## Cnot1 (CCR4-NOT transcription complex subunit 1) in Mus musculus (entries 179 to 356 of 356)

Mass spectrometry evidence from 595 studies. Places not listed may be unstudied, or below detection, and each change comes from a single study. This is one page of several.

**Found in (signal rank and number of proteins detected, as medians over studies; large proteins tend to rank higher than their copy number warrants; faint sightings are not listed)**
- Pfa1 embryonic fibroblasts; #1300 of 2800 (1 study)
- CT26 cells; #1100 of 2100 (1 study)
- visceral adipose tissue; #2300 of 8700 (1 study)
- cerebral cortex; #1900 of 5600 (12 studies, middle half 1400 to 2600)
- alveolar type 2 cells; #1500 of 3700 (1 study)
- submandibular gland; #1600 of 3900 (1 study)
- small intestine; #2000 of 6000 (2 studies, 1900 to 2100)
- BV-2 cells; #2000 of 6100 (4 studies, 1700 to 3400)
- hematopoietic progenitor cells; #2100 of 6600 (1 study)
- forearm bone; #2100 of 6400 (1 study)
- pancreas; #2200 of 7000 (3 studies, 230 to 2900)
- thoracic aorta; #2300 of 7900 (1 study)
- IMG microglial cells; #2300 of 7700 (2 studies, 2100 to 2500)
- lens; #1500 of 3100 (2 studies, 1400 to 1600)
- calvaria; #1800 of 4600 (1 study)
- reprogrammed hepatocytes; #1600 of 3800 (1 study)
- induced regulatory T cells; #1600 of 3800 (1 study)
- skin; #2000 of 5500 (2 studies, 1600 to 2400)
- pelvis; #2200 of 6100 (1 study)
- back skin; #1700 of 3600 (1 study)
- muscle; #1700 of 3500 (1 study)
- microglia; #2200 of 6000 (9 studies, middle half 1600 to 2500)
- Hoxb8-derived neutrophils; #1800 of 3900 (1 study)
- liver; #2100 of 5300 (62 studies, middle half 1500 to 2800)
- jejunum; #2100 of 5400 (3 studies, 1700 to 2800)
- lung tumor-derived cells; #1200 of 1800 (1 study)
- femur; #2300 of 6200 (1 study)
- forepaw; #1700 of 3500 (1 study)
- stomach; #2500 of 7700 (3 studies, 1700 to 2800)
- olfactory bulb; #2000 of 4800 (2 studies, 1700 to 2300)
- brain endothelial cells; #2200 of 5500 (3 studies, 970 to 2400)
- neuroblastoma tumor; #2700 of 8200 (2 studies, 1200 to 4100)
- cortical thymic epithelial cells; #1600 of 2900 (1 study)
- hippocampus; #2100 of 4900 (28 studies, middle half 1600 to 2600)
- activated T cells; #1400 of 2300 (1 study)
- intestinal epithelial cells; #2600 of 7300 (1 study)
- midbrain; #2200 of 5100 (1 study)
- kidney; #2300 of 5900 (17 studies, middle half 1600 to 2800)
- diaphragm; #2400 of 6100 (1 study)
- synovial fluid cells; #1700 of 3100 (1 study)
- sciatic nerve; #2600 of 7000 (3 studies, 2400 to 3700)
- 3T3-L1 adipocytes; #1700 of 3000 (1 study)
- colon; #2000 of 3900 (9 studies, middle half 1800 to 2400)
- heart; #2100 of 4500 (11 studies, middle half 1600 to 3000)
- nucleus accumbens; #2300 of 5400 (1 study)
- lymph node fibroblastic reticular cells; #1700 of 2800 (1 study)
- cultured hippocampal neurons; #2100 of 4400 (1 study)
- glomerulus; #2300 of 5100 (4 studies, 1400 to 4200)
- osteoclasts; #1900 of 3400 (1 study)
- oocytes and preimplantation embryos; #1700 of 2600 (1 study)
- small cell lung cancer cells; #2500 of 5700 (1 study)
- corpus callosum; #2400 of 5100 (2 studies, 1600 to 3100)
- J774A.1 cells; #2600 of 5900 (1 study)
- GT1-7 cells; #2000 of 3700 (1 study)
- C2C12 myotubes; #2100 of 3800 (3 studies, 1700 to 2100)
- mammary tumor cells; #1700 of 2700 (1 study)
- bone marrow inflammatory monocytes; #2800 of 6700 (1 study)
- hypothalamus; #2700 of 6300 (5 studies, 2400 to 3000)
- kidney tubules; #2700 of 6100 (2 studies, 2600 to 2700)
- pancreatic cancer cells; #2900 of 7100 (1 study)
- striatum; #2600 of 5700 (7 studies, 680 to 3600)
- skeletal muscle; #2500 of 5200 (4 studies, 1700 to 3700)
- cultured microglia; #2900 of 7000 (1 study)
- pancreatic cancer organoids; #2500 of 5100 (1 study)
- intestine; #3000 of 7600 (3 studies, 1500 to 4300)
- sperm; #2300 of 4200 (1 study)
- cardiomyocytes; #2700 of 5800 (2 studies, 2500 to 2900)
- small intestine epithelium; #2300 of 4200 (2 studies, 2000 to 2600)
- mast cells; #2900 of 6600 (1 study)
- peritoneal macrophages; #2900 of 6800 (1 study)
- splenic red pulp macrophages; #2900 of 6400 (1 study)
- subcutaneous white adipose tissue; #2800 of 6100 (3 studies, 2600 to 3600)
- gonadal adipose tissue; #2900 of 6400 (1 study)
- Paneth cells; #2500 of 4600 (1 study)
- macrophages; #2700 of 5500 (2 studies, 1800 to 3700)
- cortical GFP-negative cells; #2500 of 4700 (1 study)
- hippocampal CA pyramidal cell layer; #2300 of 3800 (1 study)
- Paneth cells (Mus musculus with Salmonella enterica); #2500 of 4600 (1 study)
- fetal liver HSPCs; #2300 of 3800 (1 study)
- quadriceps muscle; #2400 of 4000 (1 study)
- cortex; #2800 of 5400 (2 studies, 2500 to 3200)
- calvarial osteoblasts; #2700 of 4800 (1 study)
- Hoxb8-derived macrophages; #2800 of 5100 (2 studies, 2600 to 3000)
- cancer-associated fibroblasts; #2900 of 5500 (1 study)
- left atrium; #2900 of 5300 (2 studies, 2700 to 3000)
- aorta; #2700 of 4600 (2 studies, 2400 to 3000)
- brown adipose tissue; #3100 of 6000 (5 studies, 1400 to 3600)
- epididymal white adipose tissue; #3100 of 6200 (3 studies, 2900 to 3500)
- right atrium; #3000 of 5500 (2 studies, 2700 to 3200)
- adipose tissue; #3300 of 6500 (1 study)
- cecum; #2700 of 4200 (1 study)
- gonadal white adipocytes; #3700 of 7600 (1 study)
- right ventricle; #3100 of 4900 (3 studies, 2900 to 3400)
- left ventricle; #3100 of 4900 (3 studies, 3000 to 3600)
- dentate gyrus; #3200 of 4700 (1 study)

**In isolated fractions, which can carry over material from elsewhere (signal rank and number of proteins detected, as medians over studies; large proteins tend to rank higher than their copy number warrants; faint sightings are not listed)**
- testis, 80S ribosomes; #170 of 1300 (1 study)
- J774 macrophages, light membranes; #290 of 3100 (1 study)
- neocortex, polysomes; #300 of 2000 (1 study)
- pancreas, soluble fraction; #440 of 4000 (1 study)
- neocortex, 80S ribosomes; #360 of 2200 (1 study)
- SCLC cells, extracellular vesicles; #370 of 2300 (1 study)
- cerebral cortex, synaptoneurosomes; #880 of 8600 (1 study)
- epiblast stem cells, chromatin; #610 of 4000 (1 study)
- embryonic stem cells, cytosol; #640 of 3300 (1 study)
- embryonic stem cells, mitotic chromosomes; #680 of 3100 (1 study)
- iKras PDAC cells, RNA-bound proteins (OOPS interface); #630 of 2600 (1 study)
- pluripotent stem cells, chromatin; #910 of 5600 (1 study)
- intestinal organoids, mitochondria; #640 of 2700 (1 study)
- embryonic stem cells, nucleus; #1000 of 5400 (2 studies, 390 to 1600)
- brain, pericentric heterochromatin; #730 of 2800 (1 study)
- retina photoreceptor segments, photoreceptor segments; #770 of 3000 (1 study)
- brain, membranes; #920 of 4300 (2 studies, 710 to 1100)
- small intestinal epithelial cells, cytosol; #1000 of 4900 (1 study)
- liver, post-nuclear supernatant; #910 of 3800 (1 study)
- embryonic stem cells, nuclear extract; #770 of 2700 (1 study)
- bone marrow, cytoplasm; #1300 of 7300 (1 study)
- frontal cortex, synaptosomes; #850 of 3000 (1 study)
- retina, membranes; #1000 of 4200 (1 study)
- heart left ventricle, soluble fraction; #1200 of 5500 (1 study)
- brain, nucleus; #890 of 3100 (1 study)
- brain endothelial cells, extracellular vesicles; #1200 of 4900 (1 study)
- mesothelial cells, cytosol; #1100 of 4200 (1 study)
- C2C12 cells, cytoplasm; #1400 of 6900 (1 study)
- mesothelial cells, membranes; #1300 of 6000 (1 study)
- stem cells, chromatin; #1100 of 4300 (1 study)
- early differentiated embryonic stem cells, chromatin; #1100 of 4200 (1 study)
- small intestinal epithelial cells, membranes; #1400 of 6400 (1 study)
- MH-S cells, extracellular vesicles; #1200 of 4300 (1 study)
- liver, cytoplasm; #1600 of 6600 (1 study)
- bone marrow, membranes; #2000 of 8500 (1 study)
- cerebral cortex, cytosol; #2000 of 8200 (1 study)
- hippocampus, cytosol; #2000 of 7800 (1 study)

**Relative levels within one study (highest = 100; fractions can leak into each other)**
- thymus 100, spleen 85
- spleen 100, bone marrow 100, lung 74, stomach 65, down to heart 15
- dorsal root ganglion 100, paw skin 80, dorsal spinal cord 62, sciatic nerve 41
- fractions of 4T1 cells: large extracellular vesicles 100, small extracellular vesicles 71, blebbisomes 69, 2800 g pellet 66, down to motile vesicles 18

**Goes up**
- Maea conditional knockout vs wild type, in sorted blood reticulocytes of mice: 1.3× (n=3)
- Ube2h conditional knockout vs wild type, in sorted blood reticulocytes of mice: 1.5× (n=3)
- Ube2h conditional knockout (Vav1-Cre) vs wild type, in sorted blood reticulocytes of mice: 1.6× (n=3)
- Maea conditional knockout (Vav1-Cre) vs wild type, in sorted blood reticulocytes of mice: 1.8× (n=2)

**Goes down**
- trametinib plus nintedanib (7 days) vs untreated, in secreted proteins in concentrated culture supernatant of mouse 9091 pancreatic cancer cells: 2.4× (n=3)
- blastocyst vs full-grown oocyte, in blastocysts from C57BL/6J female x PWK/PhJ male mice, cultured in vitro from 8-cell embryos vs full-grown oocytes of C57BL/6J female mice: 1.5× (n=2)
- heterozygous Chchd10 mutant knock-in vs wild type, in heart tissue of mice: 1.3× (n=4)
- 4 weeks vs 1 week of age, in kidney of C57BL/6J mice: 1.7× (n=10)
- Apc/Smad4 intestinal cancer cachexia vs wild-type littermates, males, in liver of C57BL/6N-background mice: 1.8× (n=2)
- SEKI melanoma xenograft cachexia vs tumour-free controls, males, in liver of BALB/c nude mice: 1.9× (n=2)
- IL-4 vs untreated, in cultured primary mouse mast cells: 1.7× (n=4)
- IgE and IL-4 vs untreated, in cultured primary mouse mast cells: 2× (n=4)
- day 21 vs day 7 of osteogenic differentiation, in matrix vesicles isolated from extracellular matrix of MC3T3-E1 mouse osteoblast cultures: 1.5× (n=3)
- valinomycin with oleic acid vs valinomycin alone, in mouse NIH-3T3 fibroblasts: 6.1× (n=3)
- dietary restriction vs ad libitum feeding, in small intestinal crypts of young mice: 2× (n=4)

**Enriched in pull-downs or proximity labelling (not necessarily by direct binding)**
- UV cross-linked vs non-cross-linked, R6/2 model, in RNA-bound peptides from brain cells of 12-week-old wild-type and R6/2 Huntington's disease model mice: quantified only in HD UV (n=5)
- anti-MYT1L pull-down vs IgG control, in wild-type mice, in immunoprecipitates from brain hemispheres of newborn (P0) mice: 9.5× (n=3)
- CD5-OST pull-down vs wild-type control pull-down, not stimulated, in Strep-Tactin pull-downs from short-term expanded primary CD4+ T cells of mice: quantified only in CD5 unstimulated (n=3)
- Advillin-Cre TurboID vs Cre-negative control, both given biotin water, in streptavidin pull-downs from L3-L5 dorsal root ganglia of adult mice fed biotin water: quantified only in TurboID neurons (n=8)
- BirA*-Roquin-1 pull-down vs BirA* alone, in streptavidin pull-downs of BirA*-fusion proximity labeling in mouse embryonic fibroblasts (MEFs): 36× (n=4)
- ATG7(2) pull-down vs empty vector pull-down, in anti-FLAG pull-downs from Atg7 knockout mouse embryonic fibroblasts: quantified only in ATG7(2) bait (n=3)
- Klf2 pull-down vs control pull-down, in nuclear extracts of mouse embryonic stem cells incubated with beads: 11× (n=2, technical repeats)
- FLAG-Eif4a2 isoform 1 pull-down vs empty FLAG vector, in anti-FLAG pull-downs from Eif4a2-knockout mouse embryonic stem cells: 27× (n=3)
- FLAG-Eif4a2 PTC pull-down vs empty FLAG vector, in anti-FLAG pull-downs from Eif4a2-knockout mouse embryonic stem cells: 5.1× (n=3)
- tagged Ago2 pull-down vs untagged control, in anti-FLAG immunoprecipitates from mouse embryonic stem cells: 6.3× (n=3)
- altSFPQ pull-down vs empty vector, in co-immunoprecipitations from mouse N2A cells expressing HA-tagged human SFPQ variants or empty vector: 2.3× (n=4)
- NLS-truncated SFPQ pull-down vs empty vector, in co-immunoprecipitations from mouse N2A cells expressing HA-tagged human SFPQ variants or empty vector: 2.2× (n=4)
- TurboID-TTP pull-down vs TurboID alone, both after LPS for 4 h, in streptavidin pull-downs of biotinylated proteins from mouse RAW264.7 macrophage cells expressing TurboID: 6.7× (n=3)
- TurboID-TTP pull-down vs TurboID alone, both after epoxomicin for 4 h, in streptavidin pull-downs of biotinylated proteins from mouse RAW264.7 macrophage cells expressing TurboID: 5.7× (n=3)

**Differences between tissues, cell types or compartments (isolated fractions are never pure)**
- MoVes vs small EVs, in extracellular vesicles from mouse 4T1 breast cancer cells: 3× lower (n=3)
- MoVes vs large EVs, in extracellular vesicles from mouse 4T1 breast cancer cells: 5.6× lower (n=3)
- dentate gyrus granule cells vs CA pyramidal cells, in Mus musculus: 2.4× higher (n=2)
- dorsal spinal cord vs dorsal root ganglia, in Mus musculus: 1.6× lower (n=6)
- kidney vs brain, in Mus musculus: 1.4× lower (n=2)
- kidney vs liver, ZT4, in Mus musculus nuclear extract: 2.3× lower (n=3)
- kidney vs liver, ZT7, in Mus musculus nuclear extract: 1.7× lower (n=3)
- left atrium vs left ventricle, in heart tissue of mice: 1.7× higher (n=3)
- nucleus vs whole cell input, in mouse neural stem cells: 1.6× lower (n=4)
- nucleus vs cytosol, in mouse neural stem cells: 1.6× lower (n=4)
- outer nuclear layer vs photoreceptor segments, in control mice, in Mus musculus: 3.3× lower (n=6)
- TIS vs parental cell lysate, in Mus musculus T-cell blasts: 2.6× lower (n=3)

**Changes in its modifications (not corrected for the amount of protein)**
- S1481 phosphorylation (A5YKK6): 1-NM-PP1 vs DMSO pretreatment, both with 4OHT induction, in Erk1-knockout, Erk2-null mouse embryonic stem cells expressing analogue-sensitive Erk2 Q103A and inducible cRAF-ErT2: 1.4× lower (n=3)